**E3 ubiquitin-protein ligase (Ubr3), Rattus norvegicus**

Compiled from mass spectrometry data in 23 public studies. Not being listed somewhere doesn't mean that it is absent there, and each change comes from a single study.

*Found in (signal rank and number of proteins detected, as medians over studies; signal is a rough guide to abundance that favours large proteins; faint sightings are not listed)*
  cerebral cortex [no. 2000 of 3900 (1 study)]
  PC12 cells [no. 2000 of 3900 (1 study)]
  spinal cord [no. 3000 of 6700 (2 studies, 2600 to 3400)]
  left ventricle [no. 2900 of 5400 (1 study)]
  heart [no. 2900 of 5500 (4 studies, 1600 to 3000)]
  cerebellar white matter [no. 2800 of 4900 (1 study)]
  hippocampus [no. 3300 of 6800 (4 studies, 2900 to 4000)]
  frontal cortex [no. 3300 of 6700 (1 study)]
  left atrium [no. 3100 of 5600 (1 study)]
  right ventricle [no. 3200 of 5300 (1 study)]
  cardiomyocytes [no. 3300 of 5500 (1 study)]
  right atrium [no. 3400 of 5700 (1 study)]
  cerebellum molecular layer [no. 3200 of 5100 (1 study)]
  medial prefrontal cortex [no. 3100 of 4500 (1 study)]
  neurointermediate lobe of pituitary [no. 4000 of 7400 (2 studies, 3400 to 4500)]
  nucleus accumbens [no. 3900 of 5900 (2 studies, 2900 to 5000)]
  INS-1E cells [no. 6000 of 10000 (1 study)]

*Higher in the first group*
  doxorubicin vs saline — hearts of young Sprague-Dawley rats, males and females pooled — 1.7× (n=6)

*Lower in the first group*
  thapsigargin 200 nM (16 h) vs untreated — rat INS-1E insulinoma cells — 1.4× (n=2)
  thapsigargin 200 nM (24 h) vs untreated — rat INS-1E insulinoma cells — 1.4× (n=2)

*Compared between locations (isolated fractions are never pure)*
  cytoplasm vs total lysate — Rattus norvegicus INS-1E cells — 1.6× higher (n=3)

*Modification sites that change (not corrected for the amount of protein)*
  S1052 phosphorylation (D4A7F0): DNP vs untreated — differentiated rat L6 myotubes — 1.7× lower (n=4)
  S1052 phosphorylation (D4A7F0): thapsigargin vs untreated — differentiated rat L6 myotubes — 2.6× higher (n=4)